Title: tktl2 Transketolase in Xenopus tropicalis

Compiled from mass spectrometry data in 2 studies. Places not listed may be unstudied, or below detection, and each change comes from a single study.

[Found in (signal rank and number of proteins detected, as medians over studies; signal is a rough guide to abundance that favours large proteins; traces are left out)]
  embryo — no. 13 of 1900 (1 study)
  back skin — no. 82 of 2100 (1 study)
  toe tip — no. 400 of 2300 (1 study)
  toe tip with claw — no. 790 of 2100 (1 study)

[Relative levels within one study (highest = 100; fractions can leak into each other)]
  back skin 100, toe tip 14, toe tip with claw 5

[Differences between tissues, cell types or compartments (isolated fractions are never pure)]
  clawed inner toe tips vs back skin [Xenopus tropicalis]: 14x lower (n=3)